## Bacteroides thetaiotaomicron BT_4600, AAA-ATPase_like domain-containing protein

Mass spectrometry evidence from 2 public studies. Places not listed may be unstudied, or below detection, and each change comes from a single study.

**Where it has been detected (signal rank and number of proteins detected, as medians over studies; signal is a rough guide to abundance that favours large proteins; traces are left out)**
- cultured cells (Bacteroides thetaiotaomicron with Agathobacter rectalis)	#1200 of 2000 (1 study)
- cultured cells	#1300 of 2100 (2 studies, 1200 to 1400)

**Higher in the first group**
- whole cells of Bacteroides thetaiotaomicron VPI-5482; BT1221 (G6PDH) deletion vs wild type: 2.9x (n=6)
- whole cells of Bacteroides thetaiotaomicron VPI-5482; rokA (glucokinase) deletion vs wild type: 2.3x (n=5)
- whole cells of Bacteroides thetaiotaomicron VPI-5482; rokA deletion in ppGpp0 background vs ppGpp0 alone: 1.8x (n=6)